## Prefoldin subunit 1 (pfdn1.L), Xenopus laevis [A0A1L8GXE1]

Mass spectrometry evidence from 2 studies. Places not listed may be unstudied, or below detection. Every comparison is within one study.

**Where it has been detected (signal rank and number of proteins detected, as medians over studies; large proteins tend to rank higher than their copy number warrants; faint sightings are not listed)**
- oocytes	rank 770 of 5100 (1 study)

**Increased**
- Xenopus laevis A6-MCI kidney epithelial cells (inducible Multicilin) | dexamethasone (48 h) vs not induced | 1.9x (n=3)
- Xenopus laevis A6-MCI kidney epithelial cells (inducible Multicilin) | dexamethasone (72 h) vs not induced | 1.5x (n=3)